== Tvp23b – Golgi apparatus membrane protein TVP23 homolog B, Mus musculus ==

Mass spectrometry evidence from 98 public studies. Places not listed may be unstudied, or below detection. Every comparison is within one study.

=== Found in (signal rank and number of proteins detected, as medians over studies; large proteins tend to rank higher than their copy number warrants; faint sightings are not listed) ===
- Paneth cells (Mus musculus with Salmonella enterica) — no. 1100 of 4600 (1 study)
- lung adenocarcinoma cells — no. 1400 of 5500 (1 study)
- Paneth cells — no. 1300 of 4600 (1 study)
- pancreas — no. 2100 of 7400 (2 studies, 2000 to 2100)
- spinal cord stem cell cultures — no. 2400 of 7700 (1 study)
- intestinal epithelial cells — no. 2500 of 7300 (1 study)
- MIN6 cells — no. 2600 of 8300 (1 study)
- gastric epithelial cells — no. 2000 of 4400 (1 study)
- sperm — no. 2100 of 4200 (1 study)
- gonadal white adipocytes — no. 3000 of 7600 (1 study)
- colon epithelial cells — no. 2600 of 5800 (4 studies, 1500 to 4900)
- large intestine — no. 3100 of 7300 (1 study)
- sublingual gland — no. 2500 of 3900 (1 study)
- colon epithelium (Mus musculus with Citrobacter rodentium) — no. 3300 of 6300 (1 study)
- brown adipose tissue — no. 3200 of 6100 (3 studies, 3000 to 4700)
- Hepa 1-6 cells — no. 3300 of 6100 (2 studies, 2800 to 3700)
- MII oocytes — no. 3000 of 5200 (2 studies, 2500 to 3500)
- stomach — no. 3700 of 7700 (3 studies, 3700 to 5000)
- pancreatic islets — no. 3600 of 7200 (4 studies, 1800 to 5100)
- late 1-cell embryo — no. 3100 of 5200 (2 studies, 2800 to 3500)
- epididymal white adipose tissue — no. 3000 of 4400 (1 study)
- brain endothelial cells — no. 3900 of 7200 (1 study)
- cancer-associated fibroblasts — no. 3400 of 5500 (1 study)
- NIH-3T3 cells — no. 3800 of 6800 (1 study)
- embryonic fibroblasts — no. 3900 of 6900 (5 studies, 1000 to 4600)
- kidney — no. 4000 of 7100 (6 studies, 2200 to 6500)
- proximal colon — no. 3700 of 5900 (1 study)
- intestine — no. 4300 of 8000 (1 study)
- liver sinusoidal endothelial cells — no. 3900 of 6500 (1 study)
- Th17 cells — no. 3700 of 6000 (1 study)
- colon — no. 4700 of 9400 (2 studies, 4500 to 4800)
- IMG microglial cells — no. 4200 of 7700 (2 studies, 3700 to 4800)
- BV-2 cells — no. 4400 of 8100 (1 study)
- microglia — no. 3700 of 5800 (3 studies, 3300 to 6100)
- Neuro-2a cells — no. 4200 of 7200 (2 studies, 3900 to 4500)
- hematopoietic progenitor cells — no. 4100 of 6600 (1 study)
- liver — no. 4200 of 7000 (11 studies, middle half 3000 to 4400)
- lung fibroblasts — no. 4300 of 7100 (1 study)
- lung — no. 4600 of 8200 (4 studies, 3500 to 5400)
- visceral adipose tissue — no. 4800 of 8700 (1 study)
- subcutaneous adipose tissue — no. 4800 of 8700 (1 study)
- spleen — no. 4600 of 7800 (2 studies, 4200 to 5000)
- cultured microglia — no. 4400 of 7000 (1 study)
- distal colon — no. 4100 of 6000 (1 study)
- cortical neurons — no. 4700 of 7700 (2 studies, 3600 to 5900)
- kidney tubules — no. 4400 of 6600 (1 study)
- kidney glomerulus — no. 5000 of 8800 (1 study)
- primary neurons — no. 5300 of 9200 (1 study)
- dorsal root ganglion — no. 4900 of 7500 (2 studies, 3100 to 6600)
- brain — no. 5000 of 7700 (2 studies, 3800 to 6200)
- glomeruli — no. 5600 of 9700 (1 study)
- CD8+ T cells — no. 5000 of 7700 (3 studies, 4000 to 5200)
- retina — no. 5000 of 7700 (1 study)
- testis — no. 5300 of 8500 (2 studies, 5100 to 5500)
- hippocampal neurons — no. 5300 of 8000 (1 study)
- thoracic aorta — no. 5500 of 7900 (1 study)
- striatum — no. 6000 of 8800 (1 study)

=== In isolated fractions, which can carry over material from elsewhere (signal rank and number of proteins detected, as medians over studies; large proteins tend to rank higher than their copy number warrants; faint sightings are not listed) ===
- lung, extracellular vesicles — no. 770 of 2600 (1 study)

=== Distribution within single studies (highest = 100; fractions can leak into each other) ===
- fractions of 4T1 cells: 2800 g pellet 100, large extracellular vesicles 43, blebbisomes 41, motile vesicles 25, down to small extracellular vesicles 23

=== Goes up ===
- CD19+ B cells sorted from lymph nodes of adult C57BL/6 mice | LPS and IL-4 (24 h) vs naive | 4.7-fold (n=3)
- primary CD4+ T cells from mice transduced with an empty vector | CD3/CD28 activation for 24 h vs non-stimulated, empty vector | 1.6-fold (n=4)
- primary CD4+ T cells from mice transduced with an empty vector | CD3/CD28 activation for 48 h vs non-stimulated, empty vector | 1.7-fold (n=4)
- EpCAM+ colonic epithelial cells sorted from distal colon of C57BL/6 mice | CRM12 C. rodentium-attached cells (6 dpi) vs uninfected | 1.4-fold (n=3)
- inguinal white adipose tissue of adult male C57BL/6J mice | high-fat diet-induced obesity vs chow-fed control | 2.5-fold (n=5)
- cytoplasmic fraction of livers from 3-month-old C57BL/6 mice | hepatocyte-specific Atg7 knockout vs control | 1.7-fold
- cytoplasmic fraction of livers from 3-month-old C57BL/6 mice | hepatocyte Atg7 knockout with p62 S351A vs control | 1.7-fold
- cultured primary mouse mast cells | IL-4 vs untreated | 1.7-fold (n=4)
- cultured primary mouse mast cells | IgE and IL-4 vs untreated | 2.1-fold (n=4)
- cultured primary mouse mast cells | IL-4 and IL-33 vs untreated | 1.6-fold (n=4)
- cultured primary mouse mast cells | IgE, IL-4 and IL-33 vs untreated | 2.5-fold (n=4)
- sorted male germ cells from mouse testis | zygotene vs leptotene spermatocytes | 1.6-fold (n=3)

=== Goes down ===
- isolated colonic epithelial cells of mice | epithelial Dhps deletion vs floxed control, both infected with Citrobacter rodentium | 2.9-fold (n=3)
- allograft tumors of mouse melanoma cells grown in C57BL/6 mice | Ndufs4 knockout vs non-targeting control | 1.7-fold (n=4)
- proximal colon of mice | treated vs untreated | 2.3-fold (n=8)

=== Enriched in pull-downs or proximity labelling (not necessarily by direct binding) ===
- biotinylated proteins captured from hippocampal CA1 pyramidal neurons of mice | PSD95 intrabody-TurboID vs control TurboID | quantified only in PSD95-TurboID (n=4)

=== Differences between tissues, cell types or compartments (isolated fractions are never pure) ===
- mouse neural stem cells | nucleus vs whole cell input | 1.6-fold higher (n=4)

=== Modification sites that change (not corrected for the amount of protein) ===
- S188 phosphorylation (Q9D8T4): ULK1/ULK2 double knockout mouse embryonic fibroblasts | human ULK1 re-expression vs vector control, both starved in HBSS | 9.9-fold higher (n=5)
- T199 phosphorylation (Q9D8T4): hearts of 15-week-old male FVB mice | ErbB2 knock-in with ERRα knockout vs wild type | 2.9-fold higher (n=5)